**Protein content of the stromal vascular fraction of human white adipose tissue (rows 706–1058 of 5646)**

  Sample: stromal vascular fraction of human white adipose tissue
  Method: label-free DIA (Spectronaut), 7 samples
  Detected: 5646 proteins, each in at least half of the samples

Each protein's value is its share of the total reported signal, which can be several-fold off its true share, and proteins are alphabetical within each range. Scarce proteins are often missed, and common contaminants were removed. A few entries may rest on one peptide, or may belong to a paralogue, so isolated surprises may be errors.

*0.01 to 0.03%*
  ABHD14B
  ABLIM1
  ABRACL
  ACADS
  ACKR1
  ADD3
  ADGRL4
  ADIPOQ
  AGPAT1
  AGRN
  AIFM1
  AKR1A1
  AKR1C2
  ALAD
  ALDH3A2
  ALDH4A1
  ALDH7A1
  ANPEP
  AP1B1
  AP2A1
  APOB
  APOE
  ARF3/ARF1
  ARHGAP17
  ARPC1B
  ATAD3A
  ATF5
  ATIC
  ATP2B4
  ATP5MF-PTCD1
  ATP6V1B2
  BBS7
  BDH2
  BIN1
  BLM
  BST1
  BTF3L4
  BTNL9
  BZW1
  CBR1
  CCNYL2
  CCS
  CCT2
  CD14
  CD300LG
  CD74
  CD9
  CDH5
  CDIPT
  CEACAM8
  CFL2
  CHCHD3
  CKB
  CLDN5
  CLIC2
  CLIC4
  CLTCL1
  CMPK1
  COL1A2
  COPE
  CORO1B
  CPM
  CPNE1
  CPNE3
  CREBZF
  CRIP2
  CRYL1
  CRYZ
  CSE1L
  CSRP1
  CTNNA1
  CTNND1
  CTSB
  CTTN
  CUL3
  CYCS
  CYGB
  CYRIB
  DBI
  DBN1
  DDAH2
  DDX3X
  DECR1
  DERL1
  DLD
  DNPEP
  DUT
  DYNC1LI2
  DYNLT3
  ECH1
  EEF1B2
  EFHD2
  EIF2S2
  EIF2S3
  EIF3B
  EIF3F
  EIF5
  ELAVL1
  EMD
  ENDOD1
  ENSEMBL:ENSBTAP00000032840 (taurus) similar to apolipoprotein B, partial)
  ENSEMBL:ENSBTAP00000037665 (taurus) similar to Pregnancy zone protein, partial)
  ERH
  ERP29
  ESAM
  ETHE1
  F11R
  FAM162A
  FAM98B
  FASN
  FBL
  FBLN1
  FCGRT
  FGG
  FKBP2
  FUBP1
  FUNDC2
  GGT5
  GLG1
  GLIPR2
  GMIP
  GMPS
  GNA13
  GNS
  GOT2
  GP1BB
  GPD2
  GRHPR
  GRIP2
  GSTM3
  GUSB
  GYG1
  HABP2
  HADHB
  HBG2
  HDGF
  HEXB
  HIBADH
  HIC2
  HLA-DPA1
  HLA-DQB1
  HM13
  HNRNPAB
  HNRNPDL
  HNRNPH1
  HNRNPL
  HSD17B10
  HSD17B11
  HSPA12B
  HSPA4L
  HSPG2
  ICAM1
  IFITM3
  IGF2
  IGFBP3
  IGHG1
  IGHM
  IGLL5
  ILF3
  ILK
  ISOC1
  ITGA6
  ITGAM
  KHDRBS1
  KIAA1217
  KIF5B
  KRT18
  LEMD2
  LIMS1
  LIPA
  LIPE
  LMAN1
  LNPEP
  LSM8
  LUM
  LYN
  MAGOH/MAGOHB
  MAP4
  MAP4K4
  MAPRE1
  MAT2A
  MATR3
  ME2
  MECP2
  MEST
  MFAP2
  MGLL
  MLEC
  MMP9
  MPDU1
  MTCH2
  MTHFD1
  MYDGF
  MYH10
  MYH14
  NAMPT
  NAP1L4
  NAPA
  NCALD
  NCAPD2
  NCKAP1L
  NDUFA9
  NDUFB11
  NDUFB4
  NDUFB8
  NDUFS2
  NDUFS3
  NDUFS7
  NDUFS8
  NES
  NID1
  NME1
  NME2
  NNT
  NONO
  NRAS
  NSFL1C
  OLA1
  PAFAH1B1
  PAFAH1B3
  PC
  PCK2
  PDAP1
  PDHA1
  PDLIM1
  PEPD
  PFKL
  PFKP
  PGLS
  PGRMC2
  PHGDH
  PIP4K2B
  PLEK
  PLIN1
  PLIN3
  PLPBP
  PLVAP
  PNP
  PODXL
  POLR3B
  PPA1
  PPARD
  PPL
  PPP1CA
  PRKAG1
  PRKAR1A
  PRKDC
  PSMA3
  PSMA6
  PSMB2
  PSMB4
  PSMD8
  PSME1
  PSME2
  PSMF1
  PTBP1
  PURA
  PYGL
  PZP
  RAB18
  RAB27B
  RAB2A
  RAB6A
  RABGEF1
  RAC2
  RBBP4
  RIGI
  RNPEP
  RPL18A
  RPL21
  RPL23A
  RPL34
  RPL4
  RPL5
  RPL7
  RPS10
  RPS14
  RPS21
  RPS3A
  RPS7
  RTN4RL2
  RTRAF
  RUVBL1
  RUVBL2
  S100A11
  SAMM50
  SAR1A
  SARS1
  SCAMP2
  SCCPDH
  SDHD
  SEC13
  SEC22B
  SEPTIN9
  SERBP1
  SET
  SH3BGRL2
  SH3GLB1
  SLC25A20
  SLC29A1
  SLC44A2
  SNCA
  SNRPG
  SNTB2
  SNX2
  SPCS3
  SPRY4
  SPTB
  SRP9
  SRXN1
  STAT5A
  STEAP4
  STT3A
  STT3B
  SUCLG1
  SUN1
  SYNCRIP
  SYNE3
  TAF15
  TECR
  TF
  TIMM9
  TIMP3
  TM9SF2
  TM9SF3
  TMED3
  TMED4
  TMOD1
  TMSB10
  TMX1
  TMX3
  TNPO1
  TPM2
  TRAM1
  TRARG1
  TRIM25
  TRIM28
  TSN
  TSPAN4
  TST
  TXNDC12
  TXNL1
  UBE2L3
  UGDH
  UQCRB
  UQCRH
  USO1
  UTRN
  VAPA
  VNN1
  VPS35
  VWF
  WARS1